== Rattus norvegicus LOC134484068 – Testis-specific gene A8 protein-like [M0R6R9] ==

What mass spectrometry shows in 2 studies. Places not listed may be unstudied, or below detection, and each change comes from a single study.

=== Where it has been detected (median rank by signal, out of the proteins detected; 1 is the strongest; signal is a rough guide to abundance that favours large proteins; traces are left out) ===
• testis [no. 1000 of 4400 (2 studies, 1000 to 1100)]

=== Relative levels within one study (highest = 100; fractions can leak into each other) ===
• testis 100

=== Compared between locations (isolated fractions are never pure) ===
• testis vs kidney [Rattus norvegicus]: quantified only in testis (n=4)